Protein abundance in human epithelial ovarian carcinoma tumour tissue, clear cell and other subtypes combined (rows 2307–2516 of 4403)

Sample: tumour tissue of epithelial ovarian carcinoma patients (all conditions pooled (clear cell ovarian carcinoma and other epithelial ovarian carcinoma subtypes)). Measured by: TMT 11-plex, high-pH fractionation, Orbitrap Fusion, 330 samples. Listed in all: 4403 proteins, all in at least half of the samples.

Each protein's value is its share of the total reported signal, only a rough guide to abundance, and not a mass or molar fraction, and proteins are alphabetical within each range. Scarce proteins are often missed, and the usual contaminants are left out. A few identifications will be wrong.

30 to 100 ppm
Acetyl-CoA carboxylase 1 (ACACA); Cytosolic acyl coenzyme A thioester hydrolase (ACOT7); Acetyl-coenzyme A synthetase, cytoplasmic (ACSS2); Activity-dependent neuroprotector homeobox protein (ADNP); RAC-beta serine/threonine-protein kinase (AKT2); Arachidonate 5-lipoxygenase-activating protein (ALOX5AP); Aminopeptidase N (ANPEP); AP-3 complex subunit sigma-1 (AP3S1); MICOS complex subunit MIC26 (APOO); DCC-interacting protein 13-beta (APPL2); ADP-ribosylation factor 6 (ARF6); ADP-ribosylation factor GTPase-activating protein 1 (ARFGAP1); Arfaptin-1 (ARFIP1); Rho GTPase-activating protein 17 (ARHGAP17).
Calcium-transporting ATPase type 2C member 1 (ATP2C1); 2-oxoisovalerate dehydrogenase subunit beta, mitochondrial (BCKDHB); Zinc finger protein basonuclin-2 (BNC2); Bisphosphoglycerate mutase (BPGM); Coiled-coil and C2 domain-containing protein 1A (CC2D1A); Cyclin-dependent kinase 1 (CDK1); Cyclin-dependent kinase 11B (CDK11B); Cyclin-dependent kinase 2 (CDK2); Charged multivesicular body protein 2a (CHMP2A); Charged multivesicular body protein 5 (CHMP5); Tetranectin (CLEC3B); Chloride intracellular channel protein 4 (CLIC4); Bis(monoacylglycero)phosphate synthase CLN5 (CLN5); ATP-dependent clpX-like chaperone, mitochondrial (CLPX).
Protein canopy homolog 3 (CNPY3); Conserved oligomeric Golgi complex subunit 5 (COG5); Collagen alpha-1(X) chain (COL10A1); COP9 signalosome complex subunit 3 (COPS3); COP9 signalosome complex subunit 6 (COPS6); Cleavage and polyadenylation specificity factor subunit 1 (CPSF1); Probable carboxypeptidase X1 (CPXM1); Crk-like protein (CRKL); Crooked neck-like protein 1 (CRNKL1); Cartilage-associated protein (CRTAP); Casein kinase I isoform alpha (CSNK1A1); Casein kinase II subunit beta (CSNK2B); Cleavage stimulation factor subunit 1 (CSTF1); Cleavage stimulation factor subunit 3 (CSTF3).
Protein CASP (CUX1); Cytochrome b5 (CYB5A); Cytochrome b5 type B (CYB5B); Dynactin subunit 3 (DCTN3); Dynactin subunit 4 (DCTN4); DDRGK domain-containing protein 1 (DDRGK1); ATP-dependent RNA helicase DDX24 (DDX24); DNA fragmentation factor subunit alpha (DFFA); Dehydrogenase/reductase SDR family member 7B (DHRS7B); Death-inducer obliterator 1 (DIDO1); Disks large homolog 1 (DLG1); DnaJ homolog subfamily C member 7 (DNAJC7); Dual specificity protein phosphatase 23 (DUSP23); Dysferlin (DYSF).
Oxaloacetate tautomerase FAHD2A, mitochondrial (FAHD2A); Protein FAM98A (FAM98A); Fructose-1,6-bisphosphatase 1 (FBP1); FAD synthase (FLAD1); Formin-binding protein 1 (FNBP1); Polypeptide N-acetylgalactosaminyltransferase 3 (GALNT3); Guanidinoacetate N-methyltransferase (GAMT); Glutamate--cysteine ligase catalytic subunit (GCLC); GRB10-interacting GYF protein 2 (GIGYF2); GTPase IMAP family member 4 (GIMAP4); ARF GTPase-activating protein GIT1 (GIT1); Glutamate dehydrogenase 2, mitochondrial (GLUD2); Cytokine-like nuclear factor N-PAC (GLYR1); Ganglioside GM2 activator (GM2A).
Glia maturation factor beta (GMFB); Glia maturation factor gamma (GMFG); Guanine nucleotide-binding protein G(i) subunit alpha-3 (GNAI3); Golgi phosphoprotein 3 (GOLPH3); Retinoic acid-induced protein 3 (GPRC5A); GRIP1-associated protein 1 (GRIPAP1); Glycogen synthase kinase-3 alpha (GSK3A); Glutathione S-transferase Mu 1 (GSTM1); Histone H1.1 (H1-1); Hydroxyacylglutathione hydrolase, mitochondrial (HAGH); Histone deacetylase 2 (HDAC2); Haloacid dehalogenase-like hydrolase domain-containing protein 3 (HDHD3); Haloacid dehalogenase-like hydrolase domain-containing 5 (HDHD5); Adenosine 5'-monophosphoramidase HINT2 (HINT2).
Huntingtin-interacting protein 1 (HIP1); Heterogeneous nuclear ribonucleoprotein L-like (HNRNPLL); (3R)-3-hydroxyacyl-CoA dehydrogenase (HSD17B8); 17S U2 SnRNP complex component HTATSF1 (HTATSF1); Huntingtin (HTT); Interferon-induced transmembrane protein 3 (IFITM3); Insulin-like growth factor 2 mRNA-binding protein 3 (IGF2BP3); Immunoglobulin lambda variable 1-47 (IGLV1-47); Immunoglobulin lambda variable 3-21 (IGLV3-21); Integrin alpha-1 (ITGA1); Integrin beta-3 (ITGB3); Histone-lysine N-methyltransferase 2D (KMT2D); Importin subunit alpha-1 (KPNA2); La-related protein 4B (LARP4B).
Ribosomal biogenesis protein LAS1L (LAS1L); Phospholysine phosphohistidine inorganic pyrophosphate phosphatase (LHPP); Leucyl-cystinyl aminopeptidase (LNPEP); Lipolysis-stimulated lipoprotein receptor (LSR); Lanosterol synthase (LSS); Microtubule-associated protein 1B (MAP1B); MAP kinase-activated protein kinase 2 (MAPKAPK2); Hepatocyte growth factor receptor (MET); Protein MIX23 (MIX23); Methylmalonyl-CoA mutase, mitochondrial (MMUT); Methylthioribose-1-phosphate isomerase (MRI1); Large ribosomal subunit protein uL11m (MRPL11); Large ribosomal subunit protein uL24m (MRPL24); Large ribosomal subunit protein mL37 (MRPL37).
Large ribosomal subunit protein bL9m (MRPL9); Small ribosomal subunit protein mS27 (MRPS27); Myelin expression factor 2 (MYEF2); Unconventional myosin-If (MYO1F); Alpha-N-acetylgalactosaminidase (NAGA); Neurocalcin-delta (NCALD); Nuclear cap-binding protein subunit 1 (NCBP1); NADH dehydrogenase [ubiquinone] 1 alpha subcomplex subunit 8 (NDUFA8); NADH dehydrogenase [ubiquinone] iron-sulfur protein 4, mitochondrial (NDUFS4); NADH dehydrogenase [ubiquinone] iron-sulfur protein 8, mitochondrial (NDUFS8); Negative elongation factor B (NELFB); Nestin (NES); Na(+)/H(+) exchange regulatory cofactor NHE-RF2 (NHERF2); Probable aminopeptidase NPEPL1 (NPEPL1).
Neuroplastin (NPTN); Cancer-related nucleoside-triphosphatase (NTPCR); Nucleobindin-2 (NUCB2); Nuclear pore complex protein Nup50 (NUP50); Nuclear pore complex protein Nup85 (NUP85); Nuclear pore complex protein Nup88 (NUP88); Protein O-GlcNAcase (OGA); Oligosaccharyltransferase complex subunit OSTC (OSTC); Phosphofurin acidic cluster sorting protein 1 (PACS1); Programmed cell death protein 10 (PDCD10); Pyruvate dehydrogenase protein X component, mitochondrial (PDHX); Peflin (PEF1); Peroxisomal membrane protein 11B (PEX11B); GPI-anchor transamidase component PIGS (PIGS).
GPI-anchor transamidase component PIGT (PIGT); Phosphatidylinositol 4,5-bisphosphate 3-kinase catalytic subunit alpha isoform (PIK3CA); Plastin-1 (PLS1); Amidophosphoribosyltransferase (PPAT); Peptidyl-prolyl cis-trans isomerase D (PPID); Peptidyl-prolyl cis-trans isomerase G (PPIG); Serine/threonine-protein phosphatase 2A catalytic subunit alpha isoform (PPP2CA); Guanine nucleotide-exchange factor SEC12 (PREB); cAMP-dependent protein kinase type II-beta regulatory subunit (PRKAR2B); Phosphoribosyl pyrophosphate synthase-associated protein 2 (PRPSAP2); Proteasome subunit beta type-9 (PSMB9); Receptor-type tyrosine-protein phosphatase C (PTPRC); Pseudouridylate synthase 1 homolog (PUS1); Ras-related protein Rab-21 (RAB21).
Ras-related protein Rab-3D (RAB3D); Rab-like protein 3 (RABL3); Ras-related protein Rap-2b (RAP2B); RNA-binding protein 12B (RBM12B); Pre-mRNA-splicing factor RBM22 (RBM22); Replication factor C subunit 4 (RFC4); Ribonucleoside-diphosphate reductase subunit M2 B (RRM2B); Ribosomal RNA processing protein 1 homolog A (RRP1); Protein S100-A1 (S100A1); Protein S100-A12 (S100A12); Serum amyloid A-1 protein (SAA1); Scaffold attachment factor B2 (SAFB2); Secretory carrier-associated membrane protein 2 (SCAMP2); Kallistatin (SERPINA4).
Plasma serine protease inhibitor (SERPINA5); Splicing factor 3B subunit 6 (SF3B6); Mitochondrial carnitine/acylcarnitine carrier protein (SLC25A20); SWI/SNF-related matrix-associated actin-dependent regulator of chromatin subfamily B member 1 (SMARCB1); SWI/SNF-related matrix-associated actin-dependent regulator of chromatin subfamily E member 1 (SMARCE1); Synaptosomal-associated protein 23 (SNAP23); U2 small nuclear ribonucleoprotein B'' (SNRPB2); U1 small nuclear ribonucleoprotein C (SNRPC); Vinexin (SORBS3); Spectrin alpha chain, erythrocytic 1 (SPTA1); Serine/arginine-rich splicing factor 4 (SRSF4); Protein phosphatase Slingshot homolog 3 (SSH3); Serine/threonine-protein kinase 24 (STK24); Synaptogyrin-2 (SYNGR2).
Synaptopodin (SYNPO); TBC1 domain family member 9B (TBC1D9B); Tubulin-specific chaperone C (TBCC); Transducin beta-like protein 3 (TBL3); V-type proton ATPase 116 kDa subunit a 3 (TCIRG1); Testis-expressed protein 10 (TEX10); THO complex subunit 2 (THOC2); Mitochondrial import inner membrane translocase subunit TIM50 (TIMM50); Transmembrane 9 superfamily member 1 (TM9SF1); Transportin-3 (TNPO3); Target of Myb1 membrane trafficking protein (TOM1); tRNA methyltransferase 10 homolog C (TRMT10C); CCA tRNA nucleotidyltransferase 1, mitochondrial (TRNT1); Translocator protein (TSPO).
Thioredoxin reductase 2, mitochondrial (TXNRD2); Uroporphyrinogen decarboxylase (UROD); Prefoldin subunit 3 (VBP1); von Hippel-Lindau disease tumor suppressor (VHL); Vacuolar protein sorting-associated protein 4A (VPS4A); WASH complex subunit 5 (WASHC5); WW domain-binding protein 2 (WBP2); Wilms tumor protein (WT1); DNA repair protein complementing XP-C cells (XPC); Exportin-T (XPOT); DNA repair protein XRCC1 (XRCC1); Tyrosine--tRNA ligase, mitochondrial (YARS2); YLP motif-containing protein 1 (YLPM1); BUB3-interacting and GLEBS motif-containing protein ZNF207 (ZNF207).